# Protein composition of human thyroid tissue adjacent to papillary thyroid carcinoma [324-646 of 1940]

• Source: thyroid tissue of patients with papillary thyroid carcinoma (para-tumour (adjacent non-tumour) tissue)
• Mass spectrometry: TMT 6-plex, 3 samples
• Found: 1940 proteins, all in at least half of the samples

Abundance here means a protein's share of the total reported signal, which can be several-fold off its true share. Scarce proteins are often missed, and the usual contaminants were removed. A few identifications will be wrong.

Cathepsin B (CTSB): 0.029%; Transforming protein RhoA (RHOA): 0.028%; Phosphopentomutase (PGM2): 0.028%; Coronin-1A (CORO1A): 0.028%; Hepatoma-derived growth factor-related protein 3 (HDGFL3): 0.028%; Extracellular superoxide dismutase [Cu-Zn] (SOD3): 0.028%; Hypoxia up-regulated protein 1 (HYOU1): 0.028%; EH domain-containing protein 4 (EHD4): 0.028%; Non-POU domain-containing octamer-binding protein (NONO): 0.028%; Large ribosomal subunit protein uL3 (RPL3): 0.028%; Carbonyl reductase [NADPH] 1 (CBR1): 0.028%; Superoxide dismutase [Cu-Zn] (SOD1): 0.028%; Thymidine phosphorylase (TYMP): 0.028%; Large ribosomal subunit protein eL33 (RPL35A): 0.028%; Aspartyl/asparaginyl beta-hydroxylase (ASPH): 0.028%; Glutamate dehydrogenase 1, mitochondrial (GLUD1): 0.027%; High mobility group nucleosome-binding domain-containing protein 4 (HMGN4): 0.027%; Thrombospondin-1 (THBS1): 0.027%; Plastin-3 (PLS3): 0.027%; Haptoglobin-related protein (HPR): 0.027%; Small ribosomal subunit protein uS3 (RPS3): 0.027%; Peroxiredoxin-5, mitochondrial (PRDX5): 0.027%.
Coatomer subunit alpha (COPA): 0.027%; Pyruvate dehydrogenase E1 component subunit alpha, somatic form, mitochondrial (PDHA1): 0.027%; Ras-related C3 botulinum toxin substrate 1 (RAC1): 0.027%; Neurofilament light polypeptide (NEFL): 0.027%; All-trans-retinol dehydrogenase [NAD(+)] ADH1B (ADH1B): 0.027%; Large ribosomal subunit protein uL16 (RPL10): 0.027%; Large ribosomal subunit protein uL4 (RPL4): 0.026%; T-complex protein 1 subunit zeta (CCT6A): 0.026%; Tubulointerstitial nephritis antigen-like (TINAGL1): 0.026%; Prosaposin (PSAP): 0.026%; Guanine nucleotide-binding protein G(I)/G(S)/G(T) subunit beta-1 (GNB1): 0.026%; Vitronectin (VTN): 0.026%; Complement factor H (CFH): 0.026%; Septin-9 (SEPTIN9): 0.026%; Low-density lipoprotein receptor-related protein 2 (LRP2): 0.026%; Probable ATP-dependent RNA helicase DDX17 (DDX17): 0.026%; Rab GDP dissociation inhibitor beta (GDI2): 0.026%; Prolargin (PRELP): 0.026%; Small ribosomal subunit protein uS13 (RPS18): 0.026%; Aspartate--tRNA ligase, cytoplasmic (DARS1): 0.026%; Ribonuclease inhibitor (RNH1): 0.025%; Plasma protease C1 inhibitor (SERPING1): 0.025%.
Eukaryotic initiation factor 4A-II (EIF4A2): 0.025%; von Willebrand factor A domain-containing protein 1 (VWA1): 0.025%; U1 small nuclear ribonucleoprotein 70 kDa (SNRNP70): 0.025%; Collagen alpha-1(XII) chain (COL12A1): 0.025%; Glucose-6-phosphate 1-dehydrogenase (G6PD): 0.025%; Alpha-crystallin B chain (CRYAB): 0.025%; Galectin-3 (LGALS3): 0.024%; Putative heat shock protein HSP 90-beta 2 (HSP90AB2P): 0.024%; Programmed cell death 6-interacting protein (PDCD6IP): 0.024%; Ubiquitin carboxyl-terminal hydrolase 5 (USP5): 0.024%; Catenin beta-1 (CTNNB1): 0.024%; Flavin reductase (NADPH) (BLVRB): 0.024%; Heterogeneous nuclear ribonucleoprotein F (HNRNPF): 0.024%; Purine nucleoside phosphorylase (PNP): 0.024%; Ceruloplasmin (CP): 0.024%; Solute carrier family 25 member 3 (SLC25A3): 0.024%; Stress-induced-phosphoprotein 1 (STIP1): 0.024%; Extracellular matrix organizing protein FRAS1 (FRAS1): 0.024%; Lysosome membrane protein 2 (SCARB2): 0.024%; Calcyphosin (CAPS): 0.024%; Glucose-6-phosphate isomerase (GPI): 0.024%; Ras-related protein Rab-7a (RAB7A): 0.024%.
Protein S100-A8 (S100A8): 0.024%; Aldehyde dehydrogenase, mitochondrial (ALDH2): 0.024%; Large ribosomal subunit protein eL6 (RPL6): 0.023%; Isocitrate dehydrogenase [NADP] cytoplasmic (IDH1): 0.023%; X-ray repair cross-complementing protein 6 (XRCC6): 0.023%; Laminin subunit beta-1 (LAMB1): 0.023%; Myoglobin (MB): 0.023%; Macrophage-capping protein (CAPG): 0.023%; D-3-phosphoglycerate dehydrogenase (PHGDH): 0.023%; Guanine nucleotide-binding protein G(s) subunit alpha isoforms short (GNAS): 0.023%; Putative hydrolase DDAH2 (DDAH2): 0.022%; Core histone macro-H2A.1 (MACROH2A1): 0.022%; Prohibitin 1 (PHB1): 0.022%; SH3 domain-binding glutamic acid-rich-like protein 3 (SH3BGRL3): 0.022%; Cytosol aminopeptidase (LAP3): 0.022%; Chloride intracellular channel protein 1 (CLIC1): 0.022%; Beta-hexosaminidase subunit alpha (HEXA): 0.022%; Proteasome activator complex subunit 1 (PSME1): 0.022%; Probable ATP-dependent RNA helicase DDX5 (DDX5): 0.022%; Nephronectin (NPNT): 0.022%; BTB/POZ domain-containing protein KCTD12 (KCTD12): 0.022%; Annexin A7 (ANXA7): 0.022%.
Thiosulfate:glutathione sulfurtransferase (TSTD1): 0.022%; Vitamin D-binding protein (GC): 0.022%; DNA damage-binding protein 1 (DDB1): 0.022%; Glutathione S-transferase kappa 1 (GSTK1): 0.021%; LIM and SH3 domain protein 1 (LASP1): 0.021%; Amine oxidase [flavin-containing] A (MAOA): 0.021%; Immunoglobulin lambda-like polypeptide 5 (IGLL5): 0.021%; Actin-related protein 3 (ACTR3): 0.021%; Cytochrome c oxidase subunit 6B1 (COX6B1): 0.021%; Galectin-1 (LGALS1): 0.021%; Cytoplasmic aconitate hydratase (ACO1): 0.021%; Eukaryotic initiation factor 4A-I (EIF4A1): 0.021%; Bifunctional purine biosynthesis protein ATIC (ATIC): 0.021%; Complement component C9 (C9): 0.021%; Staphylococcal nuclease domain-containing protein 1 (SND1): 0.021%; Plasminogen (PLG): 0.021%; UV excision repair protein RAD23 homolog B (RAD23B): 0.021%; Sorcin (SRI): 0.021%; T-complex protein 1 subunit theta (CCT8): 0.021%; Protein ERGIC-53 (LMAN1): 0.02%; Bifunctional phosphoribosylaminoimidazole carboxylase/phosphoribosylaminoimidazole succinocarboxamide synthetase (PAICS): 0.02%; Trifunctional enzyme subunit beta, mitochondrial (HADHB): 0.02%.
Transaldolase (TALDO1): 0.02%; Cytochrome b-c1 complex subunit 1, mitochondrial (UQCRC1): 0.02%; Heterogeneous nuclear ribonucleoprotein A3 (HNRNPA3): 0.02%; Glycerol-3-phosphate dehydrogenase, mitochondrial (GPD2): 0.02%; Proteasome activator complex subunit 2 (PSME2): 0.02%; Large ribosomal subunit protein uL10 (RPLP0): 0.02%; Splicing factor U2AF 65 kDa subunit (U2AF2): 0.02%; Adenylyl cyclase-associated protein 1 (CAP1): 0.02%; 10 kDa heat shock protein, mitochondrial (HSPE1): 0.02%; Heterogeneous nuclear ribonucleoprotein L (HNRNPL): 0.02%; B-cell receptor-associated protein 31 (BCAP31): 0.02%; Large ribosomal subunit protein eL20 (RPL18A): 0.02%; Barrier-to-autointegration factor (BANF1): 0.02%; Prothrombin (F2): 0.02%; X-ray repair cross-complementing protein 5 (XRCC5): 0.02%; Collagen alpha-1(XV) chain (COL15A1): 0.019%; Collagen alpha-2(IV) chain (COL4A2): 0.019%; HLA class I histocompatibility antigen, A alpha chain (HLA-A): 0.019%; Caveolae-associated protein 1 (CAVIN1): 0.019%; Cullin-associated NEDD8-dissociated protein 1 (CAND1): 0.019%; Immunoglobulin lambda constant 1 (IGLC1): 0.019%; Microfibril-associated glycoprotein 4 (MFAP4): 0.019%.
Tripeptidyl-peptidase 1 (TPP1): 0.019%; Dolichyl-diphosphooligosaccharide--protein glycosyltransferase subunit STT3B (STT3B): 0.019%; Leukotriene A-4 hydrolase (LTA4H): 0.019%; Laminin subunit alpha-4 (LAMA4): 0.019%; PDZ and LIM domain protein 1 (PDLIM1): 0.019%; Polypyrimidine tract-binding protein 1 (PTBP1): 0.019%; Dipeptidyl peptidase 2 (DPP7): 0.019%; Elongation factor 1-delta (EEF1D): 0.019%; Glycogen phosphorylase, brain form (PYGB): 0.019%; Heat shock 70 kDa protein 4 (HSPA4): 0.019%; Leucine-rich repeat-containing protein 47 (LRRC47): 0.019%; Prothymosin alpha (PTMA): 0.019%; Phosphoglycerate mutase 1 (PGAM1): 0.019%; Dysferlin (DYSF): 0.019%; Serine/threonine-protein phosphatase PP1-alpha catalytic subunit (PPP1CA): 0.019%; Small ribosomal subunit protein eS4, X isoform (RPS4X): 0.018%; Cytochrome c oxidase subunit 5B, mitochondrial (COX5B): 0.018%; T-complex protein 1 subunit beta (CCT2): 0.018%; Vesicle-fusing ATPase (NSF): 0.018%; Tubulin alpha chain-like 3 (TUBAL3): 0.018%; Coatomer subunit beta (COPB1): 0.018%; Protein S100-A4 (S100A4): 0.018%.
Glutathione hydrolase 5 proenzyme (GGT5): 0.018%; ATP synthase peripheral stalk subunit d, mitochondrial (ATP5PD): 0.018%; Ras-related protein Rab-11A (RAB11A): 0.018%; MICOS complex subunit MIC60 (IMMT): 0.018%; Plasmalemma vesicle-associated protein (PLVAP): 0.018%; Alanine--tRNA ligase, cytoplasmic (AARS1): 0.018%; Coronin-1B (CORO1B): 0.018%; Dynactin subunit 2 (DCTN2): 0.018%; Sarcoplasmic/endoplasmic reticulum calcium ATPase 3 (ATP2A3): 0.018%; Ras-related protein Rab-10 (RAB10): 0.018%; 2-oxoglutarate dehydrogenase-like, mitochondrial (OGDHL): 0.018%; Fascin (FSCN1): 0.018%; V-type proton ATPase catalytic subunit A (ATP6V1A): 0.018%; Peroxisomal multifunctional enzyme type 2 (HSD17B4): 0.018%; Proteasome subunit alpha type-6 (PSMA6): 0.018%; Complement C5 (C5): 0.018%; Immunoglobulin kappa constant (IGKC): 0.018%; Serum amyloid A-4 protein (SAA4): 0.018%; Small ribosomal subunit protein uS5 (RPS2): 0.017%; Fructose-bisphosphate aldolase C (ALDOC): 0.017%; Serine/threonine-protein phosphatase 2A 65 kDa regulatory subunit A alpha isoform (PPP2R1A): 0.017%; Phosphoglucomutase-1 (PGM1): 0.017%.
Large ribosomal subunit protein eL28 (RPL28): 0.017%; Ras-related protein Rab-1A (RAB1A): 0.017%; 3-hydroxyacyl-CoA dehydrogenase type-2 (HSD17B10): 0.017%; Dolichyl-diphosphooligosaccharide--protein glycosyltransferase subunit STT3A (STT3A): 0.017%; Ras-related protein Rab-1B (RAB1B): 0.017%; Far upstream element-binding protein 1 (FUBP1): 0.017%; Proteasome subunit alpha type-3 (PSMA3): 0.017%; Small ribosomal subunit protein uS4 (RPS9): 0.017%; Protein AMBP (AMBP): 0.017%; Quinone oxidoreductase (CRYZ): 0.017%; C-1-tetrahydrofolate synthase, cytoplasmic (MTHFD1): 0.017%; Lupus La protein (SSB): 0.017%; Envoplakin (EVPL): 0.017%; MICOS complex subunit MIC19 (CHCHD3): 0.017%; General transcription factor II-I (GTF2I): 0.017%; Large ribosomal subunit protein eL15 (RPL15): 0.017%; Myelin proteolipid protein (PLP1): 0.017%; Serine/arginine-rich splicing factor 7 (SRSF7): 0.016%; Annexin A11 (ANXA11): 0.016%; Carbonyl reductase [NADPH] 3 (CBR3): 0.016%; ATP-dependent RNA helicase DHX15 (DHX15): 0.016%; Programmed cell death protein 4 (PDCD4): 0.016%.
Small ribosomal subunit protein uS9 (RPS16): 0.016%; NSFL1 cofactor p47 (NSFL1C): 0.016%; Thioredoxin-like protein 1 (TXNL1): 0.016%; Heterogeneous nuclear ribonucleoprotein D-like (HNRNPDL): 0.016%; Glutathione S-transferase Mu 3 (GSTM3): 0.016%; Serine/threonine-protein phosphatase PP1-beta catalytic subunit (PPP1CB): 0.016%; Cytochrome b-c1 complex subunit Rieske, mitochondrial (UQCRFS1): 0.016%; Small ribosomal subunit protein eS25 (RPS25): 0.016%; Dolichyl-diphosphooligosaccharide--protein glycosyltransferase 48 kDa subunit (DDOST): 0.016%; THO complex subunit 4 (ALYREF): 0.016%; Complement factor B (CFB): 0.016%; Non-selective voltage-gated ion channel VDAC1 (VDAC1): 0.016%; Beta-hexosaminidase subunit beta (HEXB): 0.016%; AP-2 complex subunit beta (AP2B1): 0.016%; Uveal autoantigen with coiled-coil domains and ankyrin repeats (UACA): 0.016%; Succinate--CoA ligase [GDP-forming] subunit beta, mitochondrial (SUCLG2): 0.016%; Calpain-2 catalytic subunit (CAPN2): 0.016%; Tumor-associated calcium signal transducer 2 (TACSTD2): 0.015%; Translin (TSN): 0.015%; Asporin (ASPN): 0.015%; Lactoylglutathione lyase (GLO1): 0.015%; Syntaxin-12 (STX12): 0.015%.
Adipocyte enhancer-binding protein 1 (AEBP1): 0.015%; Core histone macro-H2A.2 (MACROH2A2): 0.015%; Large ribosomal subunit protein eL14 (RPL14): 0.015%; AP-2 complex subunit mu (AP2M1): 0.015%; Bifunctional epoxide hydrolase 2 (EPHX2): 0.015%; Putative cytochrome b-c1 complex subunit Rieske-like protein 1 (UQCRFS1P1): 0.015%; Inter-alpha-trypsin inhibitor heavy chain H1 (ITIH1): 0.015%; Pre-mRNA-processing-splicing factor 8 (PRPF8): 0.015%; Sulfide:quinone oxidoreductase, mitochondrial (SQOR): 0.015%; Immunoglobulin kappa variable 3-15 (IGKV3-15): 0.015%; 116 kDa U5 small nuclear ribonucleoprotein component (EFTUD2): 0.015%; Major vault protein (MVP): 0.015%; Sorbin and SH3 domain-containing protein 2 (SORBS2): 0.015%; Aldo-keto reductase family 1 member B1 (AKR1B1): 0.015%; Tight junction protein 2 (TJP2): 0.015%; Bifunctional glutamate/proline--tRNA ligase (EPRS1): 0.015%; ADP-ribosylation factor 1 (ARF1): 0.015%; Junction plakoglobin (JUP): 0.015%; Inter-alpha-trypsin inhibitor heavy chain H4 (ITIH4): 0.015%; ATP-dependent RNA helicase DDX1 (DDX1): 0.015%; Periostin (POSTN): 0.015%; Large ribosomal subunit protein uL14 (RPL23): 0.015%.
Integrin beta-1 (ITGB1): 0.015%; ATP synthase F(1) complex subunit gamma, mitochondrial (ATP5F1C): 0.015%; Serum amyloid P-component (APCS): 0.015%; Immunoglobulin kappa variable 3-20 (IGKV3-20): 0.015%; Enoyl-CoA delta isomerase 1, mitochondrial (ECI1): 0.015%; Dynactin subunit 1 (DCTN1): 0.014%; Citrate synthase, mitochondrial (CS): 0.014%; Mitochondrial import inner membrane translocase subunit Tim10 (TIMM10): 0.014%; Enolase-phosphatase E1 (ENOPH1): 0.014%; Glutamate dehydrogenase 2, mitochondrial (GLUD2): 0.014%; Lactotransferrin (LTF): 0.014%; U5 small nuclear ribonucleoprotein 200 kDa helicase (SNRNP200): 0.014%; Large ribosomal subunit protein eL32 (RPL32): 0.014%; Lysosomal alpha-glucosidase (GAA): 0.014%; Ras-related protein Rab-6A (RAB6A): 0.014%; Apolipoprotein C-III (APOC3): 0.014%; Beta-2-microglobulin (B2M): 0.014%; Structural maintenance of chromosomes protein 3 (SMC3): 0.014%; Endoplasmic reticulum aminopeptidase 1 (ERAP1): 0.014%; Small ribosomal subunit protein eS19 (RPS19): 0.014%; Thioredoxin domain-containing protein 5 (TXNDC5): 0.014%; Voltage-dependent calcium channel subunit alpha-2/delta-1 (CACNA2D1): 0.014%.
Argininosuccinate synthase (ASS1): 0.014%; Lambda-crystallin homolog (CRYL1): 0.014%; 3-ketoacyl-CoA thiolase, mitochondrial (ACAA2): 0.014%; Alpha-1-acid glycoprotein 1 (ORM1): 0.014%; Heterogeneous nuclear ribonucleoprotein Q (SYNCRIP): 0.014%; Acidic leucine-rich nuclear phosphoprotein 32 family member A (ANP32A): 0.014%; Small ribosomal subunit protein uS11 (RPS14): 0.014%; Calpastatin (CAST): 0.014%; Latent-transforming growth factor beta-binding protein 4 (LTBP4): 0.014%; AP-1 complex subunit beta-1 (AP1B1): 0.014%; Peptidyl-prolyl cis-trans isomerase FKBP3 (FKBP3): 0.014%; Alpha-aminoadipic semialdehyde dehydrogenase (ALDH7A1): 0.014%; Aspartate aminotransferase, mitochondrial (GOT2): 0.014%; Adenylate kinase 2, mitochondrial (AK2): 0.014%; Translocator protein (TSPO): 0.014%; Deoxyribonuclease-2-alpha (DNASE2): 0.013%; Immunoglobulin kappa variable 3-11 (IGKV3-11): 0.013%; Large ribosomal subunit protein uL29 (RPL35): 0.013%; Electrogenic aspartate/glutamate antiporter SLC25A12, mitochondrial (SLC25A12): 0.013%; Na(+)/H(+) exchange regulatory cofactor NHE-RF2 (NHERF2): 0.013%; S-adenosylhomocysteine hydrolase-like protein 1 (AHCYL1): 0.013%; Eukaryotic translation initiation factor 4B (EIF4B): 0.013%.
Dihydrolipoyllysine-residue acetyltransferase component of pyruvate dehydrogenase complex, mitochondrial (DLAT): 0.013%; Serine/threonine-protein kinase OSR1 (OXSR1): 0.013%; Immunoglobulin kappa variable 3D-20 (IGKV3D-20): 0.013%; Dolichyl-diphosphooligosaccharide--protein glycosyltransferase subunit MAGT1 (MAGT1): 0.013%; Poly(rC)-binding protein 1 (PCBP1): 0.013%; Adenosylhomocysteinase 3 (AHCYL2): 0.013%; Putative Ras-related protein Rab-1C (RAB1C): 0.013%; Dehydrogenase/reductase SDR family member 6 (BDH2): 0.013%; T-complex protein 1 subunit alpha (TCP1): 0.013%; Actin-related protein 2/3 complex subunit 4 (ARPC4): 0.013%; Thiopurine S-methyltransferase (TPMT): 0.013%; Importin subunit beta-1 (KPNB1): 0.013%; F-actin-capping protein subunit alpha-2 (CAPZA2): 0.013%; Caldesmon (CALD1): 0.013%; Aflatoxin B1 aldehyde reductase member 2 (AKR7A2): 0.013%; Membrane-associated progesterone receptor component 1 (PGRMC1): 0.013%; Ubiquitin-conjugating enzyme E2 N (UBE2N): 0.013%; Calponin-1 (CNN1): 0.013%; EH domain-containing protein 1 (EHD1): 0.013%; Heme-binding protein 1 (HEBP1): 0.013%; Valine--tRNA ligase (VARS1): 0.013%; Dipeptidyl peptidase 3 (DPP3): 0.013%.
UDP-glucose:glycoprotein glucosyltransferase 1 (UGGT1): 0.013%; Vacuolar protein sorting-associated protein 35 (VPS35): 0.013%; Septin-7 (SEPTIN7): 0.013%; Aspartyl aminopeptidase (DNPEP): 0.013%; Cysteine-rich protein 2 (CRIP2): 0.013%; Protein transport protein Sec61 subunit alpha isoform 1 (SEC61A1): 0.012%; Large ribosomal subunit protein eL34 (RPL34): 0.012%; Serine/arginine-rich splicing factor 10 (SRSF10): 0.012%; Cathepsin Z (CTSZ): 0.012%; Cleavage and polyadenylation specificity factor subunit 6 (CPSF6): 0.012%; High mobility group protein HMG-I/HMG-Y (HMGA1): 0.012%; Echinoderm microtubule-associated protein-like 4 (EML4): 0.012%; Non-selective voltage-gated ion channel VDAC2 (VDAC2): 0.012%; Small ribosomal subunit protein eS1 (RPS3A): 0.012%; Small ribosomal subunit protein uS2 (RPSA): 0.012%.